## Calmodulin calcium-dependent NAD kinase (NADKC) in Arabidopsis thaliana

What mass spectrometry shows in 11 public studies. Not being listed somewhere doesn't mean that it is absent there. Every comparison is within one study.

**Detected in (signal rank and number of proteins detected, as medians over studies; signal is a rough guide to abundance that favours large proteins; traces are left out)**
root: rank 2500 of 4800 (3 studies, 1800 to 4200)
seedling: rank 2800 of 5800 (3 studies, 1800 to 4300)
leaf epidermis (Arabidopsis thaliana with Fusarium graminearum): rank 2500 of 3600 (1 study)
whole plant: rank 6800 of 10000 (1 study)

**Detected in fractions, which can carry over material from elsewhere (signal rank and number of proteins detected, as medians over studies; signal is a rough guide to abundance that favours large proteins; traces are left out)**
root, plasma membrane: rank 820 of 4800 (1 study)

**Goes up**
pNHP1 line vs wild type, in leaves of 28-day-old Arabidopsis thaliana plants: quantified only in pNHP1 (n=3)
pNHP2 line vs wild type, in leaves of 28-day-old Arabidopsis thaliana plants: quantified only in pNHP2 (n=3)

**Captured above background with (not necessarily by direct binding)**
mRACE pull-down of MTF-labelled mitochondria vs wild-type negative control, seedlings, in mRACE affinity purifications from seedlings of Arabidopsis thaliana: 4.2-fold (n=4)